== ADAL, Adenosine deaminase like, Equus caballus ==

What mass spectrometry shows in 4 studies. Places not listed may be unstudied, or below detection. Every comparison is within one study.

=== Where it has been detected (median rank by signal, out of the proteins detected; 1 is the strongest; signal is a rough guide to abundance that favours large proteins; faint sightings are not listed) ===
right atrium; #1800 of 3900 (2 studies, 1400 to 2200)
left ventricle; #1700 of 3600 (2 studies, 1300 to 2200)
left atrium; #1900 of 3800 (2 studies, 1600 to 2300)
articular cartilage; #1800 of 3000 (1 study)
right ventricle; #2400 of 4600 (1 study)
superficial digital flexor tendon; #3100 of 4600 (1 study)